Fahd2a – Oxaloacetate tautomerase Fahd2a, mitochondrial in Rattus norvegicus

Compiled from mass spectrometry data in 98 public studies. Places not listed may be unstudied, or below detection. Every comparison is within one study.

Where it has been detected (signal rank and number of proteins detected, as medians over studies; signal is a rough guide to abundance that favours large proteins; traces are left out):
kidney tubules  #220 of 5900 (1 study)
glomerulus  #280 of 6200 (1 study)
medial prefrontal cortex  #290 of 4500 (1 study)
kidney  #320 of 4000 (6 studies, 240 to 590)
frontal cortex  #500 of 5800 (2 studies, 310 to 690)
visual cortex  #290 of 1900 (1 study)
left ventricle  #530 of 5400 (1 study)
right atrium  #620 of 5700 (1 study)
neocortex  #480 of 3300 (1 study)
liver  #450 of 2900 (12 studies, middle half 390 to 590)
right ventricle  #470 of 3200 (2 studies, 450 to 500)
intestinal fluid  #180 of 480 (1 study)
primary hepatocytes  #410 of 2200 (1 study)
nucleus accumbens  #700 of 5900 (2 studies, 610 to 790)
left atrium  #700 of 5600 (1 study)
spinal dorsal horn  #420 of 1700 (1 study)
spinal cord  #770 of 5500 (4 studies, 600 to 2300)
brain  #570 of 3000 (8 studies, middle half 500 to 690)
trigeminal ganglion  #720 of 4800 (1 study)
heart left ventricle  #600 of 3300 (5 studies, 450 to 940)
hippocampus  #700 of 4200 (10 studies, middle half 530 to 980)
heart  #550 of 2100 (13 studies, middle half 440 to 590)
heart ventricle  #610 of 2100 (1 study)
muscle  #510 of 1400 (1 study)
cochlea  #620 of 2000 (1 study)
submandibular gland  #1000 of 4700 (1 study)
medial amygdala  #1000 of 4500 (1 study)
oligodendrocyte precursor cells  #900 of 3400 (1 study)
liver microtissues  #540 of 880 (1 study)
neurointermediate lobe of pituitary  #1600 of 7400 (2 studies, 1300 to 2000)
PC12 cells  #1200 of 3700 (2 studies, 930 to 1500)
testis  #1200 of 3000 (4 studies, 950 to 1800)
ovary  #1100 of 2400 (1 study)
ependymal cells  #720 of 1100 (1 study)
prostate  #1400 of 3900 (1 study)
lateral septum  #1400 of 3800 (1 study)
skeletal muscle  #1300 of 2600 (2 studies, 850 to 1700)
cerebellum molecular layer  #1800 of 5100 (1 study)
cerebellar white matter  #1800 of 4900 (1 study)
atrial cardiomyocytes  #1800 of 4400 (1 study)
bone marrow mesenchymal stromal cells  #2400 of 7300 (1 study)
lung  #2100 of 5100 (3 studies, 1400 to 2200)
cardiomyocytes  #1900 of 4000 (3 studies, 680 to 2800)
cardiomyocyte-neuron co-culture  #1500 of 2500 (1 study)
spleen  #1700 of 2600 (1 study)
thymus  #2100 of 3800 (1 study)
cortical neurons  #2400 of 4700 (1 study)
INS-1E cells  #3700 of 10000 (1 study)
INS-1 832/13 cells  #2100 of 3200 (1 study)
cultured neuronal cells  #3200 of 6300 (1 study)
primitive heart tube  #3600 of 7100 (1 study)
R28 cells  #2900 of 4200 (1 study)
NR8383 cells  #3600 of 6000 (1 study)
heart primordium  #4500 of 7200 (1 study)

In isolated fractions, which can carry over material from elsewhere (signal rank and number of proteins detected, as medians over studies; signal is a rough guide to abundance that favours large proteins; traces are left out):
hippocampus, synaptosomes  #230 of 2100 (1 study)
frontal cortex, synaptosomes  #450 of 6700 (1 study)
prefrontal cortex, synaptosomes  #230 of 1800 (1 study)
prefrontal cortex, cytosol  #210 of 1200 (2 studies)
outer renal cortex, depleted of abundant proteins  #270 of 1500 (1 study)
juxtamedullary renal cortex, depleted of abundant proteins  #280 of 1500 (1 study)
prefrontal cortex, non-synaptic mitochondria  #230 of 960 (1 study)
striatum, membranes  #400 of 2400 (1 study)
hippocampus, synaptoneurosomes  #690 of 3800 (1 study)
INS-1E cells, membranes  #2700 of 9300 (1 study)

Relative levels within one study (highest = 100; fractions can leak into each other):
kidney 100, liver 63, brain 53, heart 42, down to spleen 5
kidney 100, skeletal muscle 14, testis 14, lung 10
kidney 100, liver 59, brain 53, testis 25
fractions of INS-1E cells: membranes 100, whole 78, cytoplasm 26, nucleus 23

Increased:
thapsigargin 200 nM (24 h) vs untreated, in rat INS-1E insulinoma cells: 2.1-fold (n=2)
3 days of differentiation vs undifferentiated myoblasts, in membrane-enriched fraction of rat L6 myoblast cell line differentiated into myotubes: 1.5-fold (n=3)
7-day myotubes vs undifferentiated myoblasts, in membrane-enriched fraction of rat L6 myoblast cell line differentiated into myotubes: 2.3-fold (n=3)

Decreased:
bile acid diet (1% w/w, 10 days) vs control diet, in colonic epithelial cells isolated from male Wistar Munich rats: 1.5-fold (n=5)
myocardial infarction vs sham operation, 15 days after operation, in heart tissue of rats: 1.5-fold (n=3)
pregnancy (day 18 of gestation) vs non-pregnant, in liver of adult female Wistar rats: 1.5-fold (n=7)

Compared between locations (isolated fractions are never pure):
cytoplasm vs total lysate, in Rattus norvegicus INS-1E cells: 3.9-fold lower (n=3)
nucleus vs total lysate, in Rattus norvegicus INS-1E cells: 3.6-fold lower (n=3)
kidney vs lung, in Rattus norvegicus: 15-fold higher (n=8, technical repeats)
tubules vs glomeruli, after ex vivo perifusion, in Rattus norvegicus: 1.7-fold higher (n=3)
left atrium vs left ventricle, in heart tissue of rats: 1.7-fold lower (n=3)
lung vs kidney, in Rattus norvegicus: 10-fold lower (n=4)
skeletal muscle vs liver, both fresh frozen, in Rattus norvegicus: 2-fold lower (n=4)
right atrium vs right ventricle, in heart tissue of rats: 1.7-fold lower (n=3)
leg muscle vs kidney, in Rattus norvegicus: 6.5-fold lower (n=4)
testis vs liver, both fresh frozen, in Rattus norvegicus: 3.9-fold lower (n=4)
testis vs kidney, in Rattus norvegicus: 7-fold lower (n=4)
testis vs liver, in Rattus norvegicus: 2.1-fold lower (n=3)